hex-1, Beta-hexosaminidase A, Caenorhabditis elegans [Q22492]

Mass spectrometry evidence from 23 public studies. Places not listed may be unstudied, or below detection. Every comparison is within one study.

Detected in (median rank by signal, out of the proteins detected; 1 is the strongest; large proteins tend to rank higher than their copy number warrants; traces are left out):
- whole worm  #410 of 1400 (1 study)
- adult worm  #580 of 1900 (1 study)
- young adult  #1000 of 4900 (1 study)
- dauer larva  #870 of 3100 (1 study)
- whole organism  #1600 of 3800 (7 studies, 73 to 2100)
- L4 larva  #2200 of 6000 (1 study)
- whole animal  #2100 of 4700 (4 studies, 770 to 2300)
- larva  #1800 of 3300 (1 study)
- whole body  #2300 of 5100 (7 studies, 1000 to 3200)

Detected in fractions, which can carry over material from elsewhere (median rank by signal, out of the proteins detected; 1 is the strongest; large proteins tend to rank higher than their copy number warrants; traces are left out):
- whole-animal lysate, soluble fraction  #520 of 4000 (1 study)

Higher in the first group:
- single whole adult Caenorhabditis elegans worms; adult day 10 vs adult day 1: 7× (n=10)
- single whole adult Caenorhabditis elegans worms; adult day 5 vs adult day 1: 5.3× (n=11)
- insoluble protein aggregates from Caenorhabditis elegans; day 6 vs day 0, wild type: 3.7× (n=3)
- whole adult C. elegans worms; day 5 vs day 1 of adulthood, wild type: 5× (n=4)
- whole adult C. elegans worms; day 15 vs day 1 of adulthood, wild type: 5.9× (n=4)
- whole adult C. elegans worms; daf-2(e1370) vs wild type, both at day 15 of adulthood: 2.6× (n=4)
- whole adult Caenorhabditis elegans worms fed E. coli HT115; adult day 12 vs adult day 2, both control RNAi: 6.5× (n=5)
- whole wild-type Caenorhabditis elegans worms grown on E. coli; metformin (100 mM) vs untreated, in wild-type worms: 2× (n=3)

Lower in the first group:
- single whole aged Caenorhabditis elegans worms; mobility class C vs mobility class A: 2.2× (n=10)
- single whole aged Caenorhabditis elegans worms; mobility class C vs mobility class B: 2.2× (n=10)
- whole daf-2(e1370) mutant Caenorhabditis elegans larvae; L3 larvae (exiting dauer) vs dauer larvae: 6.1× (n=3)
- soluble fraction of lysate from non-synchronized hsp-17 deletion Caenorhabditis elegans heated at 37 °C; added Hsp17 vs no added chaperone: 1.7× (n=4)
- young adult Caenorhabditis elegans worms; vhl-1(ok161) mutant vs wild type: 2.5× (n=3)
- whole 4-day-old adult Caenorhabditis elegans EG1285 unc-47p::GFP GABAergic reporter worms; 200 µg/mL silica nanoparticles vs water mock control: 1.9× (n=6)